== floA (Flotillin-like protein FloA), Staphylococcus aureus ==

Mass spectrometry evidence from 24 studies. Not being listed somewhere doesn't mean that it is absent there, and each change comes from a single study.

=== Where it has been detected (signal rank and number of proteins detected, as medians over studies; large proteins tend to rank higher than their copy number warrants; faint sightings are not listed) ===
- cultured cells: rank 89 of 1300 (20 studies, middle half 57 to 130)

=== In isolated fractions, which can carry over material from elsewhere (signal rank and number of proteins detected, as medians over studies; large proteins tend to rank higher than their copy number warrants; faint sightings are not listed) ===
- cultured cells, cell surface: rank 110 of 560 (3 studies, 21 to 140)
- cultured cells, culture medium: rank 210 of 1400 (1 study)

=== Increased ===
- ciprofloxacin-resistant Staphylococcus aureus (strain NCTC 8325 background); A549 cell infection environment vs TSB medium: 2.2× (n=3)
- ciprofloxacin-sensitive Staphylococcus aureus (strain NCTC 8325 background); A549 cell infection environment vs TSB medium: 2× (n=3)
- Staphylococcus aureus USA300 JE2 strains grown in Mueller-Hinton broth; monensin-resistant mutant 2 vs susceptible parent strain: 1.6× (n=2)
- Staphylococcus aureus USA300 JE2 strains grown in Mueller-Hinton broth; monensin-resistant mutant 4 vs susceptible parent strain: 1.4× (n=2)
- Staphylococcus aureus JE2 (MRSA) cultures grown on agar; growth on bovine serum vs growth on BHI: 4.2× (n=5)
- Staphylococcus aureus JE2 (MRSA) cultures grown on agar; growth in milk vs growth on BHI: 2.9× (n=5)
- Staphylococcus aureus NCTC 8325 bacteria adhered to 3D-printed Ti-6Al-4V ELI surfaces for 8 h; TiO2 nanotube surface vs plain 3D-printed titanium surface: 1.7× (n=3)

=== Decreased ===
- Staphylococcus aureus Newman cells recovered from titanium discs after 24 h; nanopillar surface NW-850-5 vs smooth titanium control surface: 1.7× (n=3)
- S. aureus Newman cultured in TSB; crizotinib (0.5x MIC, 2 h) vs untreated: 1.5× (n=3)
- secreted proteins from Staphylococcus aureus USA300 LAC cultures grown in TSB; 6 h vs 3 h of growth: 5.4× (n=4)
- secreted proteins from Staphylococcus aureus USA300 LAC cultures grown in TSB; 16 h vs 3 h of growth: 4× (n=4)

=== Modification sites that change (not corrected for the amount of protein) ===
- T169 phosphorylation (Q2FXZ9): Staphylococcus aureus NCTC 8325 cells; acidic pH 5.5 vs pH 7.4, wild type: 4.8× higher (n=4)